## MICAL3 (Microtubule associated monooxygenase, calponin and LIM domain containing 3) in Chlorocebus sabaeus

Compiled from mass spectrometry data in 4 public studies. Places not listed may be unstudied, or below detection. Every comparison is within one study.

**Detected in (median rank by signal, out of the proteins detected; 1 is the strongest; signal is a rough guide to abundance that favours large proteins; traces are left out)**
• Vero E6 cells	no. 1900 of 5100 (2 studies, 680 to 3100)
• COS-7 cells	no. 2800 of 7900 (1 study)
• Vero E6 cells (Chlorocebus sabaeus with Severe acute respiratory syndrome coronavirus 2)	no. 2700 of 4400 (3 studies, 1400 to 3000)